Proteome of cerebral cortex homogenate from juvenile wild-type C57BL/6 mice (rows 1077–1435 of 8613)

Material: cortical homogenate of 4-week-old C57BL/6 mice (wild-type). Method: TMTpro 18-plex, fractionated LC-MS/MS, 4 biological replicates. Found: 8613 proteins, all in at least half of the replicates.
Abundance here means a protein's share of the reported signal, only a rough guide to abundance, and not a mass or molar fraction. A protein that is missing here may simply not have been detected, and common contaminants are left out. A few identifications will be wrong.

symbol	accession	name	abundance (%)
Ctsb	P10605	Cathepsin B	0.023
Hpcal4	Q8BGZ1	Hippocalcin-like protein 4	0.023
Serpinb6	Q60854	Serpin B6	0.023
Timm10	P62073	Mitochondrial import inner membrane translocase subunit Tim10	0.023
Uba6	Q8C7R4	Ubiquitin-like modifier-activating enzyme 6	0.023
Exoc3	Q6KAR6	Exocyst complex component 3	0.023
Kifbp	Q6ZPU9	KIF-binding protein	0.023
Smc1a	Q9CU62	Structural maintenance of chromosomes protein 1A	0.023
Oat	P29758	Ornithine aminotransferase, mitochondrial	0.023
Lmnb2	P21619	Lamin-B2	0.023
Srrm2	Q8BTI8	Serine/arginine repetitive matrix protein 2	0.023
Rps4x	P62702	Small ribosomal subunit protein eS4	0.023
Tppp3	Q9CRB6	Tubulin polymerization-promoting protein family member 3	0.023
Skp1	Q9WTX5	S-phase kinase-associated protein 1	0.023
Gabbr2	Q80T41	Gamma-aminobutyric acid type B receptor subunit 2	0.023
Syncrip	Q7TMK9	Heterogeneous nuclear ribonucleoprotein Q	0.023
Eif3c	Q8R1B4	Eukaryotic translation initiation factor 3 subunit C	0.023
Myo1b	P46735	Unconventional myosin-Ib	0.023
Ampd2	Q9DBT5	AMP deaminase 2	0.023
Ndufv2	Q9D6J6	NADH dehydrogenase [ubiquinone] flavoprotein 2, mitochondrial	0.023
Itsn2	Q9Z0R6	Intersectin-2	0.023
Vps51	Q3UVL4	Vacuolar protein sorting-associated protein 51 homolog	0.023
Eif5	P59325	Eukaryotic translation initiation factor 5	0.023
Ptk2	P34152	Focal adhesion kinase 1	0.023
Cdc42bpa	Q3UU96	Serine/threonine-protein kinase MRCK alpha	0.023
Rab3gap1	A0A1D5RLG3	Rab3 GTPase-activating protein catalytic subunit	0.023
Ctbp1	O88712	C-terminal-binding protein 1	0.023
Txn	P10639	Thioredoxin	0.023
Fkbp4	P30416	Peptidyl-prolyl cis-trans isomerase FKBP4	0.023
Gm49804	A0A3B2W864	Small ribosomal subunit protein eS10	0.023
Pip4k2c	Q91XU3	Phosphatidylinositol 5-phosphate 4-kinase type-2 gamma	0.023
Cad	B2RQC6	Multifunctional protein CAD	0.023
Akr1b1	P45376	Aldo-keto reductase family 1 member B1	0.023
Epn1	Q80VP1	Epsin-1	0.023
Rabgap1	A2AWA9	Rab GTPase-activating protein 1	0.023
Lrba	Q9ESE1	Lipopolysaccharide-responsive and beige-like anchor protein	0.023
Arcn1	Q5XJY5	Coatomer subunit delta	0.023
Actr1a	P61164	Alpha-centractin	0.023
Ajm1	A2AJA9	Apical junction component 1 homolog	0.023
Gpm6a	P35802	Neuronal membrane glycoprotein M6-a	0.023
Wnk2	Q3UH66	Serine/threonine-protein kinase WNK2	0.023
Cdh2	P15116	Cadherin-2	0.023
Fmnl1	Q9JL26	Formin-like protein 1	0.023
Aimp1	P31230	Aminoacyl tRNA synthase complex-interacting multifunctional protein 1	0.023
Ap3m2	Q8R2R9	AP-3 complex subunit mu-2	0.023
Dstn	Q9R0P5	Destrin	0.023
Slc27a4	Q91VE0	Long-chain fatty acid transport protein 4	0.023
Utrn	E9Q6R7	Utrophin	0.023
Plxnb2	B2RXS4	Plexin-B2	0.023
Igsf8	Q8R366	Immunoglobulin superfamily member 8	0.023
Ehbp1	Q69ZW3	EH domain-binding protein 1	0.023
Mmut	P16332	Methylmalonyl-CoA mutase, mitochondrial	0.023
Nampt	Q99KQ4	Nicotinamide phosphoribosyltransferase	0.023
Ddx46	Q569Z5	Probable ATP-dependent RNA helicase DDX46	0.023
Tsc1	Q9EP53	Hamartin	0.023
Cacybp	Q9CXW3	Calcyclin-binding protein	0.023
Calb2	Q08331	Calretinin	0.023
Hcn1	O88704	Potassium/sodium hyperpolarization-activated cyclic nucleotide-gated channel 1	0.023
Wdr11	Q8K1X1	WD repeat-containing protein 11	0.023
Tsc2	Q61037	Tuberin	0.023
Adcy5	P84309	Adenylate cyclase type 5	0.023
Trap1	Q9CQN1	Heat shock protein 75 kDa, mitochondrial	0.023
Ass1	P16460	Argininosuccinate synthase	0.023
Nwd2	Q6P5U7	NACHT and WD repeat domain-containing protein 2	0.023
Pura	P42669	Transcriptional activator protein Pur-alpha	0.023
Actr10	Q9QZB7	Actin-related protein 10	0.023
Ruvbl1	P60122	RuvB-like 1	0.023
Ahsa1	Q8BK64	Activator of 90 kDa heat shock protein ATPase homolog 1	0.023
Cpne5	Q8JZW4	Copine-5	0.023
Ak5	Q920P5	Adenylate kinase isoenzyme 5	0.023
Gnl1	P36916	Guanine nucleotide-binding protein-like 1	0.023
Arvcf	P98203	Splicing regulator ARVCF	0.023
Vps8	Q0P5W1	Vacuolar protein sorting-associated protein 8 homolog	0.023
Map1lc3a	Q91VR7	Microtubule-associated protein 1 light chain 3 alpha	0.023
Rptor	Q8K4Q0	Regulatory-associated protein of mTOR	0.023
Map7d1	A2AJI0	MAP7 domain-containing protein 1	0.023
Sphkap	Q6NSW3	A-kinase anchor protein SPHKAP	0.022
Thrap3	Q569Z6	Thyroid hormone receptor-associated protein 3	0.022
Macroh2a1	Q9QZQ8	Core histone macro-H2A.1	0.022
Nedd8	P29595	Ubiquitin-like protein NEDD8	0.022
Dagla	Q6WQJ1	Diacylglycerol lipase-alpha	0.022
Fbxo41	Q6NS60	F-box only protein 41	0.022
Erlin2	Q8BFZ9	Erlin-2	0.022
Dmxl1	Q6PNC0	DmX-like protein 1	0.022
Sh3gl1	Q62419	Endophilin-A2	0.022
Plcb4	Q91UZ1	Phosphoinositide phospholipase C	0.022
Rpl10a	A0A3B2WDD2	Ribosomal protein	0.022
Clic4	Q9QYB1	Chloride intracellular channel protein 4	0.022
Spag9	Q58A65	C-Jun-amino-terminal kinase-interacting protein 4	0.022
Nucb1	Q02819	Nucleobindin-1	0.022
Maoa	Q64133	Amine oxidase [flavin-containing] A	0.022
Ak3	Q9WTP7	GTP:AMP phosphotransferase AK3, mitochondrial	0.022
Ak1	Q9R0Y5	Adenylate kinase isoenzyme 1	0.022
Rin1	Q921Q7	Ras and Rab interactor 1	0.022
Acsl3	Q9CZW4	Fatty acid CoA ligase Acsl3	0.022
Rab6a	P35279	Ras-related protein Rab-6A	0.022
Ndrg4	Q8BTG7	Protein NDRG4	0.022
Top1	Q04750	DNA topoisomerase 1	0.022
C2cd2l	Q80X80	Phospholipid transfer protein C2CD2L	0.022
Rnf214	Q8BFU3	RING finger protein 214	0.022
Arpc3	Q9JM76	Actin-related protein 2/3 complex subunit 3	0.022
Psma1	Q9R1P4	Proteasome subunit alpha type-1	0.022
Dclk2	Q6PGN3	Serine/threonine-protein kinase DCLK2	0.022
Ube4b	Q9ES00	Ubiquitin conjugation factor E4 B	0.022
Rb1cc1	Q9ESK9	RB1-inducible coiled-coil protein 1	0.022
Nid1	P10493	Nidogen-1	0.022
Ndrg3	Q9QYF9	Protein NDRG3	0.022
Abi1	Q8CBW3	Abl interactor 1	0.022
Ctnnd1	P30999	Catenin delta-1	0.022
Pfas	Q5SUR0	Phosphoribosylformylglycinamidine synthase	0.022
Ptpra	P18052	Receptor-type tyrosine-protein phosphatase alpha	0.022
Cdh13	Q9WTR5	Cadherin-13	0.022
Tceal5	Q8CCT4	Transcription elongation factor A protein-like 5	0.022
Copg1	Q9QZE5	Coatomer subunit gamma-1	0.022
Srp54	P14576	Signal recognition particle subunit SRP54	0.022
Plaa	P27612	Phospholipase A-2-activating protein	0.022
Gpm6b	P35803	Neuronal membrane glycoprotein M6-b	0.022
Dip2c	B2RQ71	Dip2c protein	0.022
Gcc2	Q8CHG3	GRIP and coiled-coil domain-containing protein 2	0.022
Tbc1d10b	Q8BHL3	TBC1 domain family member 10B	0.022
Arrb1	Q8BWG8	Beta-arrestin-1	0.022
Calu	Q6XLQ8	Calumenin	0.022
Inf2	Q0GNC1	Inverted formin-2	0.022
Paics	Q9DCL9	Bifunctional phosphoribosylaminoimidazole carboxylase/phosphoribosylaminoimidazole succinocarboxamide synthetase	0.022
Bltp1	A2AAE1	Bridge-like lipid transfer protein family member 1	0.022
Npm1	Q61937	Nucleophosmin	0.022
Ddx42	Q810A7	ATP-dependent RNA helicase DDX42	0.022
Psma3	O70435	Proteasome subunit alpha type-3	0.022
Tbc1d24	Q3UUG6	TBC1 domain family member 24	0.022
Scai	Q8C8N2	Protein SCAI	0.022
Sfxn1	Q99JR1	Sideroflexin-1	0.022
Fabp7	P51880	Fatty acid-binding protein, brain	0.022
Cplx1	P63040	Complexin-1	0.022
Plcl1	Q3USB7	Inactive phospholipase C-like protein 1	0.022
Cend1	Q9JKC6	Cell cycle exit and neuronal differentiation protein 1	0.022
Msn	P26041	Moesin	0.022
Marcks	P26645	Myristoylated alanine-rich C-kinase substrate	0.022
Bcas3	Q8CCN5	BCAS3 microtubule associated cell migration factor	0.022
Ppp3cb	P48453	Serine/threonine-protein phosphatase 2B catalytic subunit beta isoform	0.022
Ndufb5	Q9CQH3	NADH dehydrogenase [ubiquinone] 1 beta subcomplex subunit 5, mitochondrial	0.022
Dgkz	A2AHJ7	Diacylglycerol kinase	0.022
Nrgn	P60761	Neurogranin	0.022
Psma4	Q9R1P0	Proteasome subunit alpha type-4	0.022
Kcnab2	P62482	Voltage-gated potassium channel subunit beta-2	0.022
Rras2	P62071	Ras-related protein R-Ras2	0.022
Get3	O54984	ATPase GET3	0.022
Pde10a	Q8CA95	cAMP and cAMP-inhibited cGMP 3',5'-cyclic phosphodiesterase 10A	0.022
Cisd1	Q91WS0	CDGSH iron-sulfur domain-containing protein 1	0.022
Golga3	P55937	Golgin subfamily A member 3	0.022
Ubap2l	Q80X50	Ubiquitin-associated protein 2-like	0.022
Agrn	M0QWP1	Agrin	0.022
Osbpl6	Q8BXR9	Oxysterol-binding protein-related protein 6	0.022
Exoc1	Q6P1Y9	Exocyst complex component 1	0.022
Mtdh	Q80WJ7	Protein LYRIC	0.022
Hcfc1	Q61191	Host cell factor 1	0.022
Scp2	P32020	Sterol carrier protein 2	0.022
Glod4	Q9CPV4	Glyoxalase domain-containing protein 4	0.021
Synpr	Q8BGN8	Synaptoporin	0.021
Rasgrf2	P70392	Ras-specific guanine nucleotide-releasing factor 2	0.021
Pdcd6	P12815	Programmed cell death protein 6	0.021
Rad23b	P54728	UV excision repair protein RAD23 homolog B	0.021
Rab1b	Q9D1G1	Ras-related protein Rab-1B	0.021
Dock7	Q8R1A4	Dedicator of cytokinesis protein 7	0.021
Gnb5	P62881	Guanine nucleotide-binding protein subunit beta-5	0.021
Prkacb	P68181	cAMP-dependent protein kinase catalytic subunit beta	0.021
Pgam5	Q8BX10	Serine/threonine-protein phosphatase PGAM5, mitochondrial	0.021
Ppp1cb	P62141	Serine/threonine-protein phosphatase PP1-beta catalytic subunit	0.021
Etfb	Q9DCW4	Electron transfer flavoprotein subunit beta	0.021
Map2k1	P31938	Dual specificity mitogen-activated protein kinase kinase 1	0.021
Abcb1a	P21447	ATP-dependent translocase ABCB1	0.021
Itgav	P43406	Integrin alpha-V	0.021
Mrtfb	P59759	Myocardin-related transcription factor B	0.021
Pkp4	Q68FH0	Plakophilin-4	0.021
Usp15	Q8R5H1	Ubiquitin carboxyl-terminal hydrolase 15	0.021
Aldh18a1	Q9Z110	Delta-1-pyrroline-5-carboxylate synthase	0.021
Wipf2	Q6PEV3	WAS/WASL-interacting protein family member 2	0.021
Tecpr1	Q80VP0	Tectonin beta-propeller repeat-containing protein 1	0.021
Smap1	Q91VZ6	Stromal membrane-associated protein 1	0.021
Khdrbs1	Q60749	KH domain-containing, RNA-binding, signal transduction-associated protein 1	0.021
Qars1	Q8BML9	Glutamine--tRNA ligase	0.021
Ilf2	Q9CXY6	Interleukin enhancer-binding factor 2	0.021
Tpt1	P63028	Translationally-controlled tumor protein	0.021
Ivd	Q9JHI5	Isovaleryl-CoA dehydrogenase, mitochondrial	0.021
Llgl1	Q80Y17	Lethal(2) giant larvae protein homolog 1	0.021
Gucy1a2	F8VQK3	Guanylate cyclase soluble subunit alpha-2	0.021
Wdr48	Q8BH57	WD repeat-containing protein 48	0.021
Ablim1	Q8K4G5	Actin-binding LIM protein 1	0.021
Prdx3	P20108	Thioredoxin-dependent peroxide reductase, mitochondrial	0.021
Fmn2	Q9JL04	Formin-2	0.021
Stmn1	P54227	Stathmin	0.021
Plch2	A2AP18	1-phosphatidylinositol 4,5-bisphosphate phosphodiesterase eta-2	0.021
Suclg2	Q9Z2I8	Succinate--CoA ligase [GDP-forming] subunit beta, mitochondrial	0.021
Sf3a1	Q8K4Z5	Splicing factor 3A subunit 1	0.021
Neo1	P97798	Neogenin	0.021
Ntrk2	P15209	BDNF/NT-3 growth factors receptor	0.021
Pde1b	Q01065	Dual specificity calcium/calmodulin-dependent 3',5'-cyclic nucleotide phosphodiesterase 1B	0.021
Psmb3	Q9R1P1	Proteasome subunit beta type-3	0.021
Smap2	Q7TN29	Stromal membrane-associated protein 2	0.021
Pdxp	P60487	Chronophin	0.021
Gps1	Q99LD4	COP9 signalosome complex subunit 1	0.021
Acot9/Acot10	Q9R0X4	Acyl-coenzyme A thioesterase 9, mitochondrial	0.021
Gdap1	O88741	Ganglioside-induced differentiation-associated protein 1	0.021
Atp13a1	Q9EPE9	Endoplasmic reticulum transmembrane helix translocase	0.021
Elob	P62869	Elongin-B	0.021
Dnaja2	Q9QYJ0	DnaJ homolog subfamily A member 2	0.021
Vps53	Q8CCB4	Vacuolar protein sorting-associated protein 53 homolog	0.021
Cacna1b	O55017	Voltage-dependent N-type calcium channel subunit alpha-1B	0.021
Drg2	Q9QXB9	Developmentally-regulated GTP-binding protein 2	0.021
Actr3b	Q641P0	Actin-related protein 3B	0.021
Smarca4	Q3TKT4	SWI/SNF-related matrix-associated actin-dependent regulator of chromatin subfamily A member 4	0.021
Ctsd	P18242	Cathepsin D	0.021
Srp72	F8VQC1	Signal recognition particle subunit SRP72	0.021
Abhd16a	Q9Z1Q2	Phosphatidylserine lipase ABHD16A	0.021
Pdpk1	Q9Z2A0	3-phosphoinositide-dependent protein kinase 1	0.021
Plppr4	Q7TME0	Phospholipid phosphatase-related protein type 4	0.021
Gsta4	P24472	Glutathione S-transferase A4	0.021
Gad1	P48318	Glutamate decarboxylase 1	0.021
Cluh	Q5SW19	Clustered mitochondria protein homolog	0.021
Psmc6	P62334	26S proteasome regulatory subunit 10B	0.021
Pfn2	Q9JJV2	Profilin-2	0.02
Clint1	Q99KN9	Clathrin interactor 1	0.02
Snrpd2	P62317	Small nuclear ribonucleoprotein Sm D2	0.02
Arf6	P62331	ADP-ribosylation factor 6	0.02
Ndufb10	Q9DCS9	NADH dehydrogenase [ubiquinone] 1 beta subcomplex subunit 10	0.02
Ndufa4	Q62425	Cytochrome c oxidase subunit NDUFA4	0.02
Atp1b2	P14231	Sodium/potassium-transporting ATPase subunit beta-2	0.02
Synrg	Q5SV85	Synergin gamma	0.02
Osbp	Q3B7Z2	Oxysterol-binding protein 1	0.02
Thsd7a	Q69ZU6	Thrombospondin type-1 domain-containing protein 7A	0.02
Bag6	Q9Z1R2	Large proline-rich protein BAG6	0.02
Ca2	P00920	Carbonic anhydrase 2	0.02
Nup93	Q8BJ71	Nuclear pore complex protein Nup93	0.02
Rap1gap2	Q5SVL6	Rap1 GTPase-activating protein 2	0.02
Hapln1	Q9QUP5	Hyaluronan and proteoglycan link protein 1	0.02
Atxn2	O70305	Ataxin-2	0.02
Supt5h	O55201	Transcription elongation factor SPT5	0.02
Inpp5a	Q7TNC9	Inositol polyphosphate-5-phosphatase A	0.02
Limch1	Q3UH68	LIM and calponin homology domains-containing protein 1	0.02
Gclc	P97494	Glutamate--cysteine ligase catalytic subunit	0.02
Bcap31	Q61335	B-cell receptor-associated protein 31	0.02
Hdgfl3	Q9JMG7	Hepatoma-derived growth factor-related protein 3	0.02
Smarca5	Q91ZW3	SWI/SNF-related matrix-associated actin-dependent regulator of chromatin subfamily A member 5	0.02
Luzp1	Q8R4U7	Leucine zipper protein 1	0.02
Vat1	Q62465	Synaptic vesicle membrane protein VAT-1 homolog	0.02
Gabra1	P62812	Gamma-aminobutyric acid receptor subunit alpha-1	0.02
Rps6	P62754	Small ribosomal subunit protein eS6	0.02
Ppm1h	Q3UYC0	Protein phosphatase 1H	0.02
Camk1d	Q8BW96	Calcium/calmodulin-dependent protein kinase type 1D	0.02
Dtna	Q8CFR5	Dystrobrevin	0.02
Arhgap26	Q6ZQ82	Rho GTPase-activating protein 26	0.02
Sorcs2	Q9EPR5	VPS10 domain-containing receptor SorCS2	0.02
Dync1i1	O88485	Cytoplasmic dynein 1 intermediate chain 1	0.02
Tom1l2	Q5SRX1	TOM1-like protein 2	0.02
Gabrg2	P22723	Gamma-aminobutyric acid receptor subunit gamma-2	0.02
Diaph1	O08808	Protein diaphanous homolog 1	0.02
Lnpk	Q7TQ95	Endoplasmic reticulum junction formation protein lunapark	0.02
Pitpnm1	O35954	Membrane-associated phosphatidylinositol transfer protein 1	0.02
Adap1	E9PY16	ArfGAP with dual PH domains 1	0.02
Cops5	O35864	COP9 signalosome complex subunit 5	0.02
Specc1	Q5SXY1	Cytospin-B	0.02
Hnrnpdl	D3YTQ3	Heterogeneous nuclear ribonucleoprotein D-like	0.02
Sh3glb1	Q9JK48	Endophilin-B1	0.02
Rab3c	P62823	Ras-related protein Rab-3C	0.02
Tenm2	Q9WTS5	Teneurin-2	0.02
Apba1	B2RUJ5	Amyloid-beta A4 precursor protein-binding family A member 1	0.02
Nisch	Q80TM9	Nischarin	0.02
Sparcl1	P70663	SPARC-like protein 1	0.02
Adam23	Q9R1V7	Disintegrin and metalloproteinase domain-containing protein 23	0.02
Kctd16	Q5DTY9	BTB/POZ domain-containing protein KCTD16	0.02
Hspa1a/Hspa1b	Q61696	Heat shock 70 kDa protein 1A	0.02
Wfs1	P56695	Wolframin	0.02
Sms	P97355	Spermine synthase	0.02
Apoa1	Q00623	Apolipoprotein A-I	0.02
Bphl	Q8R164	Serine hydrolase BPHL	0.02
Vcam1	P29533	Vascular cell adhesion protein 1	0.02
Me2	Q99KE1	NAD-dependent malic enzyme, mitochondrial	0.02
Apc	Q61315	Adenomatous polyposis coli protein	0.02
Ndufb8	Q9D6J5	NADH dehydrogenase [ubiquinone] 1 beta subcomplex subunit 8, mitochondrial	0.02
Ephx2	P34914	Bifunctional epoxide hydrolase 2	0.02
Nutf2	P61971	Nuclear transport factor 2	0.02
Hnrnpd	Q60668	Heterogeneous nuclear ribonucleoprotein D0	0.02
Rps15a	P62245	Small ribosomal subunit protein uS8	0.02
Adprh	P54923	ADP-ribosylhydrolase ARH1	0.02
Stam	P70297	Signal transducing adapter molecule 1	0.02
Ruvbl2	Q9WTM5	RuvB-like 2	0.02
Rpl13a	P19253	Large ribosomal subunit protein uL13	0.02
Nptxr	Q99J85	Neuronal pentraxin receptor	0.02
Anks1b	Q8BIZ1	Ankyrin repeat and sterile alpha motif domain-containing protein 1B	0.02
Hibch	Q8QZS1	3-hydroxyisobutyryl-CoA hydrolase, mitochondrial	0.02
Hecw2	Q6I6G8	E3 ubiquitin-protein ligase HECW2	0.02
Mag	P20917	Myelin-associated glycoprotein	0.02
Rpl13	P47963	Large ribosomal subunit protein eL13	0.02
Txnrd1	Q9JMH6	Thioredoxin reductase 1, cytoplasmic	0.02
Asl	Q91YI0	Argininosuccinate lyase	0.02
Washc5	Q8C2E7	WASH complex subunit 5	0.02
Vta1	Q9CR26	Vacuolar protein sorting-associated protein VTA1 homolog	0.019
Grb2	Q60631	Growth factor receptor-bound protein 2	0.019
Acadl	P51174	Long-chain specific acyl-CoA dehydrogenase, mitochondrial	0.019
Pds5b	Q4VA53	Sister chromatid cohesion protein PDS5 homolog B	0.019
Vps35l	Q8BWQ6	VPS35 endosomal protein-sorting factor-like	0.019
Hnrnph1	O35737	Heterogeneous nuclear ribonucleoprotein H	0.019
Rps15	P62843	Small ribosomal subunit protein uS19	0.019
Ctnna1	P26231	Catenin alpha-1	0.019
Brsk2	Q69Z98	Serine/threonine-protein kinase BRSK2	0.019
Trim46	Q7TNM2	Tripartite motif-containing protein 46	0.019
Pde4b	Q8VBU5	Phosphodiesterase	0.019
Tsn	Q62348	Translin	0.019
Chgb	P16014	Secretogranin-1	0.019
Rab5a	Q9CQD1	Ras-related protein Rab-5A	0.019
Trim9	Q8C7M3	E3 ubiquitin-protein ligase TRIM9	0.019
Mapre2	Q8R001	Microtubule-associated protein RP/EB family member 2	0.019
Scamp5	Q9JKD3	Secretory carrier-associated membrane protein 5	0.019
Mapre3	Q6PER3	Microtubule-associated protein RP/EB family member 3	0.019
Iqgap1	Q9JKF1	Ras GTPase-activating-like protein IQGAP1	0.019
Sdk2	Q6V4S5	Protein sidekick-2	0.019
Atg7	Q9D906	Ubiquitin-like modifier-activating enzyme ATG7	0.019
Kpna6	O35345	Importin subunit alpha-7	0.019
Hdac2	P70288	Histone deacetylase 2	0.019
Dmd	P11531	Dystrophin	0.019
Nup210	Q9QY81	Nuclear pore membrane glycoprotein 210	0.019
Prkcd	P28867	Protein kinase C delta type	0.019
Septin6	Q9R1T4	Septin-6	0.019
Oplah	Q8K010	5-oxoprolinase	0.019
Nif3l1	Q9EQ80	NIF3-like protein 1	0.019
Larp1	Q6ZQ58	La-related protein 1	0.019
Trappc9	Q3U0M1	Trafficking protein particle complex subunit 9	0.019
Sart3	Q9JLI8	Spliceosome associated factor 3, U4/U6 recycling protein	0.019
Oxsr1	Q6P9R2	Serine/threonine-protein kinase OSR1	0.019
Parp1	Q921K2	Poly [ADP-ribose] polymerase	0.019
Tjp2	A0A3B2WCN9	Tight junction protein 2	0.019
Tnpo2	Q99LG2	Transportin-2	0.019
Celf1	P28659	CUGBP Elav-like family member 1	0.019
Mecp2	Q9Z2D6	Methyl-CpG-binding protein 2	0.019
Chmp4b	Q9D8B3	Charged multivesicular body protein 4b	0.019
Atl2	Q6PA06	Atlastin-2	0.019
Akt1	P31750	RAC-alpha serine/threonine-protein kinase	0.019
Cldn11	Q60771	Claudin-11	0.019
Rab11fip5	A0A0N4SW73	Rab11 family-interacting protein 5	0.019
Hmgb1	P63158	High mobility group protein B1	0.019
Usp11	Q99K46	Ubiquitin carboxyl-terminal hydrolase 11	0.019
Sod2	P09671	Superoxide dismutase [Mn], mitochondrial	0.019
Bcat1	P24288	Branched-chain-amino-acid aminotransferase, cytosolic	0.019
Naxe	Q8K4Z3	NAD(P)H-hydrate epimerase	0.019
Tars3	Q8BLY2	Threonine--tRNA ligase 2, cytoplasmic	0.019
Fsd1	Q7TPM6	Fibronectin type III and SPRY domain-containing protein 1	0.019
Rab11fip2	G3XA57	Rab11 family-interacting protein 2	0.019
Cyfip1	Q7TMB8	Cytoplasmic FMR1-interacting protein 1	0.019
Crip2	Q9DCT8	Cysteine-rich protein 2	0.019
Snca	O55042	Alpha-synuclein	0.019
Psmb4	P99026	Proteasome subunit beta type-4	0.019
Mpi	Q924M7	Mannose-6-phosphate isomerase	0.019
Cat	P24270	Catalase	0.019
Rpl17	Q9CPR4	Large ribosomal subunit protein uL22	0.019
Col6a3	J3QQ16	Collagen, type VI, alpha 3	0.019
Rasgrf1	P27671	Ras-specific guanine nucleotide-releasing factor 1	0.019
Sae1	Q9R1T2	SUMO-activating enzyme subunit 1	0.019
Snx5	Q9D8U8	Sorting nexin-5	0.019
Bpnt1	A0A1B0GRV0	3'(2'),5'-bisphosphate nucleotidase 1	0.019
Rimbp2	A0A571BDA2	RIMS-binding protein 2	0.019